Title: Mus musculus Melanoma-derived growth regulatory protein (Mia)

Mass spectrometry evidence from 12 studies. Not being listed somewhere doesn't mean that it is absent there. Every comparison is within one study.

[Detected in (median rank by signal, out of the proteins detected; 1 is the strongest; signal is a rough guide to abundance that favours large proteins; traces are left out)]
cerebrospinal fluid; no. 510 of 1800 (5 studies, 400 to 640)
urine; no. 510 of 1300 (2 studies, 250 to 760)
cochlea; no. 730 of 1500 (1 study)
blood plasma; no. 1400 of 2400 (1 study)
thoracic aorta; no. 4900 of 7900 (1 study)

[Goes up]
4 weeks vs 1 week of age [brain of C57BL/6J mice]: 3.1x (n=9)
neonatal vs normal-hearing adult [cochleae of male BALB/c mice vs cochleae of adult male BALB/c mice]: quantified only in Neonate (n=3)
female vs male, in young mice [tear fluid of C57BL/6 mice]: 2.1x (n=9)
female vs male, in aged mice [tear fluid of C57BL/6 mice]: 3.9x (n=9)

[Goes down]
pexidartinib (PLX3397) microglia depletion vs untreated control [cerebrospinal fluid of 3-month-old C57BL/6J mice]: 1.5x (n=9)